# Caenorhabditis elegans knl-1, Outer kinetochore KNL1 complex subunit knl-1

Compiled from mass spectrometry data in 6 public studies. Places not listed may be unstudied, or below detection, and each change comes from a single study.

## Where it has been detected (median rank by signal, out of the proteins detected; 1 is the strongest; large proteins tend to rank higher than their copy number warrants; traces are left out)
whole organism — #2600 of 4800 (2 studies, 2500 to 2600)
young adult — #3600 of 5400 (1 study)
whole animal — #3800 of 6000 (1 study)

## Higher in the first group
whole Caenorhabditis elegans worms | ufd-3 mutant vs wild type | 2.1x (n=3)
whole adult C. elegans worms | day 5 vs day 1 of adulthood, wild type | 2.1x (n=4)
whole adult C. elegans worms | day 15 vs day 1 of adulthood, wild type | 1.8x (n=4)
whole adult Caenorhabditis elegans worms fed E. coli HT115 | tif-1A RNAi vs control RNAi at adult day 12 | 2.5x (n=5)
1-day-old adult Caenorhabditis elegans wild-type worms | cisplatin (300 ug/ml, 6 h) vs untreated | 1.5x (n=4)

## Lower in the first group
1-day-old adult Caenorhabditis elegans sek-1 mutant worms | cisplatin (300 ug/ml, 6 h) vs untreated, in sek-1 mutants | 1.5x (n=4)